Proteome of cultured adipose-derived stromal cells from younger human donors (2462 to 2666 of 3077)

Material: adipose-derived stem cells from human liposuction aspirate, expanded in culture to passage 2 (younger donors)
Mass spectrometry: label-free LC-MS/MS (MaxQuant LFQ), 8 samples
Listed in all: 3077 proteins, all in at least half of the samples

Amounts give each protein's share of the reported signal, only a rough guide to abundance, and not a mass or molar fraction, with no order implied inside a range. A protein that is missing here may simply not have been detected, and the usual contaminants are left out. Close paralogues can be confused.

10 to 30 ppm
AAK1
AARSD1
ABHD12
ACOT1
ACTR10
ADISSP
AIDA
AKR1C2
AKT1S1
ALDH16A1
ALDH1L1
ALG1
ANAPC1
ANO10
AP1S1
ARFGEF2
ARHGAP18
ARL2
ARMC1
ARMCX1
ASMTL
ATG7
AVEN
AXL
B3GLCT
BABAM1
BAZ1B
BCAT2
BYSL
CAP2
CASP3
CCDC22
CD2AP
CDC40
CIAO1
CLASP2
COMMD3
COMMD4
COPS9
CORO2B
CPD
CSNK1A1
CTIF
CYB5R1
CYP51A1
DBT
DCK
DDX24
DDX47
DDX56
DEGS1
DERA
DHFR
DPF2
DTD1
EIF2D
EIF4G3
ELMO2
ELP1
EML4
EPG5
EXOC2
EXOC7
EXOSC1
EXOSC6
EXOSC8
FAHD2A/FAHD2B
FAT1
FKBP15
FMR1
FNTA
GALNT1
GBP1
GCDH
GFUS
GGH
GLTP
GNE
GNL1
GNL2
GOLGA5
GOSR1
GPKOW
GTF2F2
GTPBP1
H6PD
HS1BP3
HSPA2
IDI1
IFT25
IMPDH1
IPO11
ISG15
IST1
KDM1A
KIF2A
L3HYPDH
LBR
LIMS2
LTV1
MAN1B1
MAP3K20
MAP4K5
MFGE8
MFN1
MINPP1
MKRN2
MRPL1
MRPL10
MRPL19
MRPL53
MRPL58
MRPS34
MRPS35
MRPS5
MYO9B
NAA25
NCSTN
NDUFA11
NDUFA12
NEDD4
NHERF1
NLE1
NOL10
NOP53
NOTCH2
NT5C2
NUP188
P3H2
PC
PDP1
PEAK1
PGP
PHLDB2
PIEZO1
PIGK
PIN4
PLPBP
PMM2
PNKP
POLDIP3
PTPN12
PTPN23
PVR
PYCARD
PYCR3
RAB4A
RANBP3
RBM15
RCOR1/RCOR3
RFC2
RHOT2
RPP30
RPRD1B
RSF1
SART3
SCAF4
SCFD2
SCO1
SENP3
SKIC2
SLC30A7
SMARCB1
SMARCD2
SMPD1
SNTB1
SNX17
SNX4
SPHK1
SPRYD7
STEAP3
SURF6
TAOK1
TAOK3
TATDN1
TBCD
TBL1XR1
TBRG4
TFAM
THUMPD1
TIA1
TJP2
TMEM214
TNPO3
TOR1B
TRMT61A
TSPYL1
TUBGCP2
TUBGCP3
UBAP2
UBLCP1
UTP18
VAC14
VAMP7
VPS16
VPS33A
WDR18
WDR3
WDR36
WDR44
WDR5
WDR75
XPO5
ZC3H14
ZC3H7B